PP_3234 (Heat shock protein, HSP20 family) in Pseudomonas putida

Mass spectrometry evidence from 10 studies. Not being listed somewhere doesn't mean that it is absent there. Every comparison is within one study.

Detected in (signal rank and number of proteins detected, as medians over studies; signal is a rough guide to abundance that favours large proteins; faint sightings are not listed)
* cultured cells: #690 of 2000 (9 studies, middle half 510 to 1100)

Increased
* fleQ deletion vs parent strain [engineered Pseudomonas putida KT2440 strain 2162 cells]: 5.4× (n=4)
* gacA deletion vs parent strain [engineered Pseudomonas putida KT2440 strain 2162 cells]: 14× (n=4)
* glucose with acetate vs glucose alone [Pseudomonas putida KT2440 wild-type strain cultures]: 1.8× (n=3)
* evolved strain LSM1 vs parental strain JE3692, both in glucose minimal medium [cells of engineered Pseudomonas putida KT2440 strains]: 12× (n=4)
* high sugar mixture vs glucose minimal medium, evolved strain LSM1 [cells of engineered Pseudomonas putida KT2440 strains]: 1.9× (n=4)
* 24 h vs 8 h in deepwell plates [Pseudomonas putida KT2440 engineered strain 2595]: 1.7× (n=3)
* 48 h vs 8 h in deepwell plates [Pseudomonas putida KT2440 engineered strain 2595]: 2.1× (n=3)
* 24 h vs 8 h in tubes [Pseudomonas putida KT2440 engineered strain 2595]: 3.1× (n=3)
* 48 h vs 8 h in tubes [Pseudomonas putida KT2440 engineered strain 2595]: 8× (n=3)

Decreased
* isoprenol vs no isoprenol [Pseudomonas putida KT2440 strain HGL0496 cultured in M9 glucose medium]: 5.7× (n=3)
* isoprenol vs no isoprenol [Pseudomonas putida KT2440 strain HGL0500 cultured in M9 glucose medium]: 5.7× (n=3)
* isoprenol vs no isoprenol [Pseudomonas putida KT2440 strain HGL0638 cultured in M9 glucose medium]: quantified only in 0638 no isoprenol (n=3)
* isoprenol vs no isoprenol [Pseudomonas putida KT2440 strain HGL0640 cultured in M9 glucose medium]: 7× (n=3)
* 1 g/L isoprenol vs glucose [Pseudomonas putida KT2440 wild-type cells carrying plasmid pTE518]: 2.2× (n=2)
* 2 g/L isoprenol vs glucose [Pseudomonas putida KT2440 wild-type cells carrying plasmid pTE518]: 5× (n=2)
* 0.2 mM NaF vs no NaF in crcB deletion [Pseudomonas putida KT2440 cells in early exponential growth]: 1.5× (n=3)
* 0.5 uM PQQ vs DMSO, start-phase culture [Pseudomonas putida KT2440 cells]: 1.7× (n=4)